## minD (Septum site-determining protein MinD) in Escherichia coli

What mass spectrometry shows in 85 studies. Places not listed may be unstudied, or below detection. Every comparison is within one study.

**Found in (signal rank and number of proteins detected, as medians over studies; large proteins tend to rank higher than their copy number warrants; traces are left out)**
• biofilm  no. 230 of 2100 (2 studies, 220 to 240)
• cultured cells (Escherichia coli with Escherichia virus T7)  no. 270 of 2700 (1 study)
• cultured cells (Escherichia coli with Piromyces finnis)  no. 210 of 1600 (1 study)
• cultured cells (Escherichia coli with Escherichia phage hildybeyeler)  no. 280 of 2400 (1 study)
• cultured cells  no. 250 of 1600 (70 studies, middle half 200 to 330)
• adhered cells  no. 200 of 1000 (1 study)
• cultured cells (Escherichia coli with Eggerthella lenta)  no. 310 of 1300 (1 study)
• SNU-C5 cells (Homo sapiens with Escherichia coli)  no. 3900 of 9100 (1 study)

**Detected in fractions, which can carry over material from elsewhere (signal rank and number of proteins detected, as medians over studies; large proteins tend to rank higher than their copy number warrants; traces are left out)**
• cultured cells, membrane vesicles, gradient fraction 8  no. 100 of 2000 (1 study)
• cultured cells, protein aggregates  no. 120 of 2400 (1 study)
• cultured cells, membrane vesicles, gradient fraction 11  no. 120 of 1900 (1 study)
• cultured cells, membrane vesicles  no. 110 of 1500 (1 study)
• cultured cells, membrane vesicles, gradient fraction 10  no. 110 of 1100 (1 study)
• cultured cells, membranes  no. 130 of 1600 (2 studies, 83 to 180)
• cultured cells, membrane vesicles, gradient fraction 7  no. 160 of 2000 (1 study)
• cultured cells, Tris/SDS-soluble fraction  no. 110 of 650 (1 study)
• cultured cells, membrane vesicles, gradient fraction 6  no. 200 of 2000 (1 study)
• colony biofilm, outer membrane and extracellular matrix  no. 110 of 610 (1 study)
• cultured cells, soluble fraction  no. 210 of 2100 (1 study)
• cultured cells, insoluble fraction  no. 200 of 1500 (4 studies, 130 to 310)
• cultured cells, membrane vesicles, gradient fraction 5  no. 230 of 2000 (1 study)
• cultured cells, membrane vesicles, gradient fraction 4  no. 250 of 2000 (1 study)
• cultured cells, membrane vesicles, gradient fraction 3  no. 250 of 1600 (1 study)
• cultured cells, inclusion bodies  no. 210 of 1100 (1 study)
• cultured cells, Tris/Triton X-100-soluble fraction  no. 180 of 820 (1 study)
• cultured cells, Tris-soluble fraction  no. 240 of 830 (1 study)
• cultured cells, OOPS interphase  no. 300 of 1100 (1 study)
• cultured cells, soluble high molecular weight fraction  no. 430 of 1800 (1 study)

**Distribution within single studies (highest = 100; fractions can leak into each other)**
• fractions of cultured cells: membrane vesicles, gradient fraction 8 100, membrane vesicles 88, membrane vesicles, gradient fraction 11 88, membrane vesicles, gradient fraction 10 74, down to membrane vesicles, gradient fraction 3 52
• fractions of cultured cells: Tris/SDS-soluble fraction 100, Tris/Triton X-100-soluble fraction 73, Tris-soluble fraction 26

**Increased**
• L31 deletion vs wild type, in Escherichia coli K-12 MG1655 cells: 1.6x (n=3)
• periplasmic hGH production (OmpA signal peptide) vs empty vector, in Escherichia coli W3110 Δrha cells carrying a rhamnose-inducible expression vector, grown in LB: 1.6x (n=3)
• EPEC-0 infection (2 h) vs uninfected, in human SNU-C5 colorectal cancer cells: 8.9x (n=2)
• EPEC-2 infection (2 h) vs uninfected, in human SNU-C5 colorectal cancer cells: 34x (n=2)
• EPEC-1 TirAA infection (2 h) vs uninfected, in human SNU-C5 colorectal cancer cells: 53x (n=2)

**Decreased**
• 90 min outgrowth vs stationary phase (0 min), in Escherichia coli K-12 cells growing in LB: 1.6x (n=2)
• hfq deletion vs wild type, in Escherichia coli K-12 MG1655 cells grown in Gutnick minimal medium and nitrogen-starved for 24 h: 2.6x (n=3)
• lon E240K suppressor vs rnpA49 parent, both at 40 C, in Escherichia coli K-12 MG1655 cultures: 1.4x (n=2)
• 5x rnpA49 amplification vs rnpA49 parent, both at 40 C, in Escherichia coli K-12 MG1655 cultures: 1.7x (n=2)
• corramycin (0.125x MIC) vs DMSO, in Escherichia coli ATCC 25922 cells grown in LB to early stationary phase: 1.9x (n=4)

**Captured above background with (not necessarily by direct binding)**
• phosphohistidine analog probe pull-down vs methyl control probe pull-down, in photoaffinity probe streptavidin pull-downs from Escherichia coli K-12 lysate: 5.8x (n=3)

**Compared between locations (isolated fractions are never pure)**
• Tris/Triton X-100-soluble fraction vs Tris-soluble fraction, in Escherichia coli K-12 MG1655 cells grown in LB to early stationary phase: 3.9x higher (n=3)
• Tris/SDS-soluble fraction vs Tris-soluble fraction, in Escherichia coli K-12 MG1655 cells grown in LB to early stationary phase: 3.7x higher (n=3)